Mitochondrial import inner membrane translocase subunit Tim17-A (Timm17a) in Mus musculus [Q9Z0V8]

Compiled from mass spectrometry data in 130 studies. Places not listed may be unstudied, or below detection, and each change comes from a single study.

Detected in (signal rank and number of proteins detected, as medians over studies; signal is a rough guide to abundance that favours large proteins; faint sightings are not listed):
  Neuro-2a cells	no. 1400 of 7200 (2 studies, 1300 to 1500)
  J774A.1 cells	no. 1500 of 5900 (1 study)
  gastric epithelial cells	no. 1400 of 4400 (1 study)
  cardiomyocytes	no. 1700 of 5800 (2 studies, 940 to 2500)
  Hepa 1-6 cells	no. 1900 of 6100 (2 studies, 900 to 2900)
  BV-2 cells	no. 2000 of 6200 (3 studies, 970 to 3800)
  brown adipose tissue	no. 1700 of 4600 (7 studies, 1100 to 3200)
  hepatoma cells	no. 2600 of 8600 (1 study)
  heart	no. 2000 of 4800 (11 studies, middle half 1800 to 2600)
  BMA3.1A7 cells	no. 2200 of 5500 (1 study)
  blastocyst	no. 2200 of 5100 (2 studies, 1600 to 2900)
  osteoclasts	no. 1900 of 3400 (1 study)
  heart infarct border zone	no. 1800 of 2900 (1 study)
  IMG microglial cells	no. 2900 of 7700 (2 studies, 1500 to 4400)
  MII oocytes	no. 2200 of 4200 (2 studies, 1700 to 2600)
  C2C12 myotubes	no. 2500 of 5300 (2 studies, 630 to 4300)
  MEF cells	no. 2500 of 5100 (1 study)
  RAW264.7 cells	no. 2400 of 4500 (2 studies, 1700 to 3000)
  bone marrow inflammatory monocytes	no. 2900 of 6700 (1 study)
  left ventricle	no. 2500 of 4800 (3 studies, 2100 to 2900)
  late 1-cell embryo	no. 2700 of 5200 (2 studies, 2600 to 2700)
  immortalized bone marrow-derived macrophages	no. 2800 of 5600 (2 studies, 2600 to 2900)
  small cell lung cancer cells	no. 2800 of 5700 (1 study)
  cancer-associated fibroblasts	no. 2800 of 5500 (1 study)
  liver-recruited macrophages	no. 2600 of 4600 (1 study)
  heart left ventricle	no. 2800 of 5000 (1 study)
  retinal progenitor cells	no. 2700 of 4700 (1 study)
  primary myoblasts	no. 2600 of 4100 (1 study)
  embryonic stem cells	no. 3400 of 7000 (8 studies, middle half 3200 to 3800)
  intestinal organoids	no. 3000 of 5300 (2 studies, 2500 to 3400)
  embryonic fibroblasts	no. 3400 of 6900 (12 studies, middle half 2000 to 4100)
  right ventricle	no. 2900 of 5000 (2 studies, 2600 to 3200)
  CD8+ T cells	no. 3400 of 6800 (3 studies, 2600 to 3800)
  LM3 cells	no. 3200 of 5800 (1 study)
  subcutaneous adipose tissue	no. 3900 of 8700 (1 study)
  bone marrow-derived macrophages	no. 3300 of 5600 (2 studies, 3200 to 3300)
  cytotoxic T cells	no. 3400 of 6000 (3 studies, 3300 to 4200)
  B16-F10 cells	no. 3800 of 7400 (1 study)
  kidney	no. 3500 of 5800 (7 studies, 2300 to 4000)
  liver	no. 3900 of 7100 (3 studies, 2000 to 5200)
  late 2-cell embryo	no. 3400 of 5200 (2 studies, 3200 to 3500)
  visceral adipose tissue	no. 4400 of 8700 (1 study)
  kidney tubules	no. 3700 of 6100 (2 studies, 3100 to 4300)
  N9 microglia	no. 3800 of 6300 (1 study)
  colon epithelial cells	no. 3700 of 5800 (4 studies, 2200 to 4800)
  NIH-3T3 cells	no. 3800 of 5800 (2 studies, 3100 to 4400)
  cultured microglia	no. 4300 of 7000 (1 study)
  colon epithelium (Mus musculus with Citrobacter rodentium)	no. 4300 of 6300 (1 study)
  NSC-34 cells	no. 4300 of 6300 (1 study)
  blood progenitor cells	no. 5000 of 8300 (1 study)
  colon	no. 5400 of 9400 (2 studies)
  cortical neurons	no. 4900 of 7700 (2 studies, 4700 to 5100)
  intestinal epithelial cells	no. 4900 of 7300 (1 study)
  small intestine	no. 4800 of 6900 (1 study)
  stomach	no. 5200 of 7700 (1 study)
  brain	no. 6400 of 9900 (1 study)

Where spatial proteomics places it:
  mitochondrion	E14TG2a cells

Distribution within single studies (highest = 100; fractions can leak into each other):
  morula 100, blastocyst 97, 8-cell embryo 63, MII oocytes 44, down to late 2-cell embryo 24
  BV-2 cells 100, cultured microglia 16
  fractions of 4T1 cells: motile vesicles 100, blebbisomes 81, 2800 g pellet 11, large extracellular vesicles 2, down to small extracellular vesicles 1

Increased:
  mouse oocytes and preimplantation embryos; 8-cell embryo vs 4-cell embryo: 2.3x (n=3)
  primary B cells from mouse lymph nodes; activated vs naive: quantified only in Activated control (n=3)
  B cells purified from lymph nodes of adult C57BL/6 mice; anti-CD40 (40 h) vs naive: 4.7x (n=3)
  B cells purified from lymph nodes of adult C57BL/6 mice; anti-CD40 + IL-4 (40 h) vs naive: 22x (n=3)
  B cells purified from lymph nodes of adult C57BL/6 mice; anti-IgM (40 h) vs naive: 14x (n=3)
  B cells purified from lymph nodes of adult C57BL/6 mice; anti-IgM + anti-CD40 (40 h) vs naive: 19x (n=3); this study has 2 more such comparisons
  membrane fraction of bone marrow cells from INR leukemic mice co-cultured with bone marrow endothelial cells; Compound 27 Elovl1 inhibitor (7 days) vs vehicle: 1.6x (n=3)
  crude mitochondrial fraction from brown adipose tissue of adult mice; cold (6 °C) for 7 days vs thermoneutrality (30 °C): quantified only in cold 7 d (n=3)
  C2C12 mouse myoblast cells; Zbed6 knockout vs wild type: 1.6x
  primary CD4+ T cells from mice transduced with an empty vector; CD3/CD28 activation for 24 h vs non-stimulated, empty vector: 7.3x (n=4)
  primary CD4+ T cells from mice transduced with an empty vector; CD3/CD28 activation for 48 h vs non-stimulated, empty vector: 9.1x (n=4)
  activated OT-1 CD8 T cells expanded in culture from mouse lymph nodes, fixed and sorted by cell cycle phase; late G1 (high phospho-Rb) vs G0/early G1 (low phospho-Rb): 1.6x (n=3)
  CD8+ T cells from wild-type mice; CD3/CD28 stimulation for 48 h vs not stimulated, Foxk1 knockout: 14x (n=4)
  mouse embryonic fibroblasts and early iPSC colonies during reprogramming with Yamanaka factors; CYLD-deficient vs wild-type, day 3 of reprogramming: 1.6x (n=3)
  mouse embryonic fibroblasts and early iPSC colonies during reprogramming with Yamanaka factors; CYLD-deficient vs wild-type, day 4 of reprogramming: 1.6x (n=3)
  immortalized mouse embryonic fibroblasts; Lonp1 siRNA knockdown (48 h) vs non-targeting siRNA: quantified only in LONP1 KD (n=3)
  mouse embryonic stem cells (E14TG2a) differentiated towards epiblast-like cells; 48 h of epiblast-like cell induction vs untreated: 1.5x (n=4)
  gastrocnemius muscle of adult male mice; muscle-specific Taz knockout vs wild type, both on high-fat control diet: 2.4x (n=5)
  mouse embryonic stem cell-derived gastruloids; 48 h vs 0 h: 2.7x (n=3)
  mouse embryonic stem cell-derived gastruloids; 72 h vs 0 h: 2.2x (n=3)
  mouse embryonic stem cell-derived gastruloids; 96 h vs 0 h: 1.5x (n=3)
  mitochondria isolated from hearts of mice; intermittent time-restricted feeding vs ad libitum feeding, in wild type: 2.8x (n=4)
  ultrapure mitochondria isolated from hearts of 17-week-old mice; Ssbp1 knockout vs control: 1.4x (n=5)
  immortalized mouse macrophages (wild type); LPS (6 h) vs untreated: 27x (n=3)
  immortalized mouse macrophages (wild type); LPS (24 h) vs untreated: 35x (n=3)
  immortalized mouse macrophages with CRISPR MARCKS knockout; LPS (6 h) vs untreated, in MARCKS knockout cells: 4.6x (n=3)
  intestinal epithelial cells isolated from the colon of mice; wild-type Citrobacter rodentium infection vs uninfected: 1.6x (n=2)
  kidney of C57BL/6J mice; 4 weeks vs 1 week of age: 2.1x (n=10)
  mouse oocytes and preimplantation embryos; morula vs 8-cell embryo: 1.5x (n=3)
  oocytes isolated from mouse ovaries; postnatal day 5 vs day 2: 2.2x (n=6)
  pancreas of mice; cerulein-induced acute pancreatitis vs sham: 2x (n=6)
  sorted male germ cells from mouse testis; early pachytene vs zygotene spermatocytes: 2.8x (n=3)
  subcutaneous white adipose tissue of adult male C57BL/6 mice; high-fat diet vs control diet: 1.6x (n=6)
  subcutaneous white adipose tissue of male C57BL/6J mice; cold (5 °C) vs thermoneutral (30 °C), 3 weeks: 4.9x (n=5)
  in vitro-expanded IL-17-producing γδ T cells from mouse lymph nodes; IL-1β and IL-23 (psoriatic) vs IL-7 alone (homeostatic): 1.8x (n=12)

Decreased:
  splenic follicular B cells from mice, sorted and activated in culture with anti-IgM and IL-4 for 24 h; Myc knockout vs control: 3.3x (n=3)
  primary B cells from mouse lymph nodes, activated in culture; rapamycin vs no rapamycin, both with anti-IgM + anti-CD40 + IL-4: 3.3x (n=3)
  brown adipose tissue of mice; Emc3 knockout vs floxed control: 1.6x (n=3)
  C2C12 mouse myotubes; sorafenib vs DMSO: 2.2x (n=3)
  in vitro activated cytotoxic T lymphocytes from mouse, maintained in IL-2; Usp30 knockout vs wild type, IL-2 maintained: 1.8x (n=4)
  in vitro activated cytotoxic T lymphocytes from mouse, maintained in IL-2; Usp30 knockout vs wild type, both restimulated with anti-CD3 for 4.5 h: 1.8x (n=4)
  in vitro activated cytotoxic T lymphocytes from mouse, maintained in IL-2; cycloheximide vs none, during 4.5 h anti-CD3 restimulation, wild type: 2.8x (n=4)
  mouse embryonic fibroblasts with wild-type eIF2α (S/S); 200 nM halofuginone (5 h) vs untreated, in eIF2α S/S cells: 2.1x (n=2)
  mouse embryonic fibroblasts with non-phosphorylatable eIF2α (S51A, A/A); 200 nM halofuginone (5 h) vs untreated, in eIF2α A/A cells: 1.5x (n=2)
  mouse EPP2 pancreatic cancer cells with doxycycline-induced Cas9; Ctu1 knockout vs control, both with 50 nM rapamycin: 2.1x (n=5)
  mouse EPP2 pancreatic cancer cells with doxycycline-induced Cas9; 50 nM rapamycin (40 h) vs DMSO in Ctu1 knockout cells: 2.5x (n=5)
  mouse embryonic stem cell-derived gastruloids; 120 h vs 0 h: 1.9x (n=3)
  mini-gut organoids grown from mouse Lgr5+ intestinal stem cells in Matrigel; differentiated enterocyte-like state (Wnt inhibition with IWP-2) vs crypt-like state (Wnt stimulation with CHIR99021): 2.5x (n=3)
  mini-gut organoids grown in Matrigel from mouse Lgr5+ intestinal stem cells; differentiated (Wnt inhibition, IWP-2) vs crypt-like (Wnt stimulation, CHIR99021): 2.5x (n=3)
  kidney of adult mice; unilateral ureteral obstruction vs sham operation: 5x (n=5)
  mouse oocytes and preimplantation embryos; late 2-cell embryo vs late 1-cell embryo: 1.6x (n=3)
  right ventricle of mice; Pkp2 conditional knockout vs control: 1.8x (n=5)
  right ventricle of male C57BL/6J mice; old (20 months) vs young (3 months): 2.9x (n=5)
  spleen of C57BL/6J mice; 4 weeks vs 1 week of age: 2.2x (n=10)

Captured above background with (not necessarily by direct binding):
  biotin-phenol proximity-labeled streptavidin pull-downs from AAV-infected primary mouse cortical neurons; APEX2-CDK3 proximity labeling vs control AAV: quantified only in APEX2-CDK3 (n=3)

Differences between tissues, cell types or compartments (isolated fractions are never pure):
  extracellular vesicles from mouse 4T1 breast cancer cells; MoVes vs small EVs: 290x higher (n=3)
  extracellular vesicles from mouse 4T1 breast cancer cells; MoVes vs large EVs: 38x higher (n=3)